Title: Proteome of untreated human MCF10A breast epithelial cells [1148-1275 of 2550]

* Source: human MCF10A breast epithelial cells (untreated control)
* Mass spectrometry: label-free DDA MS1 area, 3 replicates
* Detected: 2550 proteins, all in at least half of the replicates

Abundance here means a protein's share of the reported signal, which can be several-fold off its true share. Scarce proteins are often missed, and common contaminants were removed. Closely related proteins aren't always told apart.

rank	gene	protein	amount (%)
1148	PABPC4	Polyadenylate-binding protein 4	0.013
1149	UBE2V1	Ubiquitin-conjugating enzyme E2 variant 1	0.013
1150	TOR1AIP1	Torsin-1A-interacting protein 1	0.013
1151	EIF5	Eukaryotic translation initiation factor 5	0.013
1152	RPA3	Replication protein A 14 kDa subunit	0.013
1153	USP10	Ubiquitin carboxyl-terminal hydrolase 10	0.013
1154	FAM136A	Protein FAM136A	0.013
1155	SAFB	Scaffold attachment factor B1	0.013
1156	SF3B2	Splicing factor 3B subunit 2	0.013
1157	UTRN	Utrophin	0.013
1158	RRM1	Ribonucleoside-diphosphate reductase large subunit	0.013
1159	PDCD6	Programmed cell death protein 6	0.013
1160	ARMC10	Armadillo repeat-containing protein 10	0.013
1161	COLGALT1	Procollagen galactosyltransferase 1	0.013
1162	STT3A	Dolichyl-diphosphooligosaccharide--protein glycosyltransferase subunit STT3A	0.013
1163	SF3A3	Splicing factor 3A subunit 3	0.013
1164	NIPSNAP2	Protein NipSnap homolog 2	0.013
1165	API5	Apoptosis inhibitor 5	0.013
1166	PEA15	Astrocytic phosphoprotein PEA-15	0.013
1167	EPS8	Epidermal growth factor receptor kinase substrate 8	0.013
1168	DYNLL1	Dynein light chain 1, cytoplasmic	0.013
1169	PDS5A	Sister chromatid cohesion protein PDS5 homolog A	0.013
1170	SRRT	Serrate RNA effector molecule homolog	0.013
1171	HPRT1	Hypoxanthine-guanine phosphoribosyltransferase	0.013
1172	SRSF9	Serine/arginine-rich splicing factor 9	0.013
1173	GNAI3	Guanine nucleotide-binding protein G(i) subunit alpha-3	0.013
1174	CLPP	ATP-dependent Clp protease proteolytic subunit, mitochondrial	0.012
1175	RHOC	Rho-related GTP-binding protein RhoC	0.012
1176	SRPK1	SRSF protein kinase 1	0.012
1177	NDUFB1	NADH dehydrogenase [ubiquinone] 1 beta subcomplex subunit 1	0.012
1178	GBA1	Lysosomal acid glucosylceramidase	0.012
1179	SEC24B	Protein transport protein Sec24B	0.012
1180	HSPA13	Heat shock 70 kDa protein 13	0.012
1181	PPM1G	Protein phosphatase 1G	0.012
1182	PHF5A	PHD finger-like domain-containing protein 5A	0.012
1183	CERS2	Ceramide synthase 2	0.012
1184	PFDN5	Prefoldin subunit 5	0.012
1185	GALK1	Galactokinase	0.012
1186	STX4	Syntaxin-4	0.012
1187	CZIB	CXXC motif containing zinc binding protein	0.012
1188	TCEA1	Transcription elongation factor A protein 1	0.012
1189	MRPL13	Large ribosomal subunit protein uL13m	0.012
1190	CRABP1	Cellular retinoic acid-binding protein 1	0.012
1191	DSG2	Desmoglein-2	0.012
1192	NOP58	Nucleolar protein 58	0.012
1193	GLRX5	Glutaredoxin-related protein 5, mitochondrial	0.012
1194	TST	Thiosulfate sulfurtransferase	0.012
1195	SFXN3	Sideroflexin-3	0.012
1196	DNAJA1	DnaJ homolog subfamily A member 1	0.012
1197	MRPS9	Small ribosomal subunit protein uS9m	0.012
1198	ANXA7	Annexin A7	0.012
1199	SLC1A5	Neutral amino acid transporter B(0)	0.012
1200	CYP51A1	Lanosterol 14-alpha demethylase	0.012
1201	PFN2	Profilin-2	0.012
1202	XRN2	5'-3' exoribonuclease 2	0.012
1203	PPME1	Protein phosphatase methylesterase 1	0.012
1204	PPP1CB	Serine/threonine-protein phosphatase PP1-beta catalytic subunit	0.012
1205	DKC1	H/ACA ribonucleoprotein complex subunit DKC1	0.012
1206	CCDC47	PAT complex subunit CCDC47	0.012
1207	GDI1	Rab GDP dissociation inhibitor alpha	0.012
1208	PCNP	PEST proteolytic signal-containing nuclear protein	0.012
1209	NUP43	Nucleoporin Nup43	0.012
1210	PALM2AKAP2	PALM2-AKAP2 fusion protein	0.012
1211	TFRC	Transferrin receptor protein 1	0.012
1212	CDK1	Cyclin-dependent kinase 1	0.012
1213	ATP6V1G1	V-type proton ATPase subunit G 1	0.012
1214	ADSL	Adenylosuccinate lyase	0.012
1215	DNM1L	Dynamin-1-like protein	0.012
1216	ENSA	Alpha-endosulfine	0.012
1217	VPS35	Vacuolar protein sorting-associated protein 35	0.012
1218	SNCG	Gamma-synuclein	0.012
1219	NOP14	Nucleolar protein 14	0.012
1220	PITPNB	Phosphatidylinositol transfer protein beta isoform	0.011
1221	MRPL4	Large ribosomal subunit protein uL4m	0.011
1222	ADRM1	Proteasomal ubiquitin receptor ADRM1	0.011
1223	MRPS17	Small ribosomal subunit protein uS17m	0.011
1224	GBE1	1,4-alpha-glucan-branching enzyme	0.011
1225	FARSA	Phenylalanine--tRNA ligase alpha subunit	0.011
1226	FARSB	Phenylalanine--tRNA ligase beta subunit	0.011
1227	PDLIM4	PDZ and LIM domain protein 4	0.011
1228	MFF	Mitochondrial fission factor	0.011
1229	MOGS	Mannosyl-oligosaccharide glucosidase	0.011
1230	TM9SF4	Transmembrane 9 superfamily member 4	0.011
1231	TWF1	Twinfilin-1	0.011
1232	TRIM33	E3 ubiquitin-protein ligase TRIM33	0.011
1233	SF3A1	Splicing factor 3A subunit 1	0.011
1234	NUP107	Nuclear pore complex protein Nup107	0.011
1235	ASNS	Asparagine synthetase [glutamine-hydrolyzing]	0.011
1236	USO1	General vesicular transport factor p115	0.011
1237	KPNA2	Importin subunit alpha-1	0.011
1238	AP2B1	AP-2 complex subunit beta	0.011
1239	P4HA1	Prolyl 4-hydroxylase subunit alpha-1	0.011
1240	CHD4	Chromodomain-helicase-DNA-binding protein 4	0.011
1241	TIMM9	Mitochondrial import inner membrane translocase subunit Tim9	0.011
1242	SEC61B	Protein transport protein Sec61 subunit beta	0.011
1243	WDR7	WD repeat-containing protein 7	0.011
1244	CPT2	Carnitine O-palmitoyltransferase 2, mitochondrial	0.011
1245	FAM83H	Protein FAM83H	0.011
1246	ELAC2	Zinc phosphodiesterase ELAC protein 2	0.011
1247	APEH	Acylamino-acid-releasing enzyme	0.011
1248	CTBP2	C-terminal-binding protein 2	0.011
1249	YBX3	Y-box-binding protein 3	0.011
1250	CLINT1	Clathrin interactor 1	0.011
1251	SMARCA5	SWI/SNF-related matrix-associated actin-dependent regulator of chromatin subfamily A member 5	0.011
1252	UMPS	Uridine 5'-monophosphate synthase	0.011
1253	UBA2	SUMO-activating enzyme subunit 2	0.011
1254	AP1M1	AP-1 complex subunit mu-1	0.011
1255	IPO7	Importin-7	0.011
1256	GORASP2	Golgi reassembly-stacking protein 2	0.011
1257	STAT3	Signal transducer and activator of transcription 3	0.011
1258	NDUFA13	NADH dehydrogenase [ubiquinone] 1 alpha subcomplex subunit 13	0.011
1259	DIAPH1	Protein diaphanous homolog 1	0.011
1260	TCEAL3	Transcription elongation factor A protein-like 3	0.011
1261	PAFAH1B1	Platelet-activating factor acetylhydrolase IB subunit beta	0.011
1262	MRPL47	Large ribosomal subunit protein uL29m	0.011
1263	TRIP6	Thyroid receptor-interacting protein 6	0.011
1264	NPTN	Neuroplastin	0.011
1265	UCHL5	Ubiquitin carboxyl-terminal hydrolase isozyme L5	0.011
1266	NPM3	Nucleoplasmin-3	0.011
1267	LARP4	La-related protein 4	0.011
1268	CHTOP	Chromatin target of PRMT1 protein	0.011
1269	SCOC	Short coiled-coil protein	0.011
1270	EPPK1	Epiplakin	0.011
1271	LSM3	U6 snRNA-associated Sm-like protein LSm3	0.011
1272	PSMD12	26S proteasome non-ATPase regulatory subunit 12	0.011
1273	SEC61A1	Protein transport protein Sec61 subunit alpha isoform 1	0.011
1274	RAB3GAP2	Rab3 GTPase-activating protein non-catalytic subunit	0.011
1275	NDUFB9	NADH dehydrogenase [ubiquinone] 1 beta subcomplex subunit 9	0.011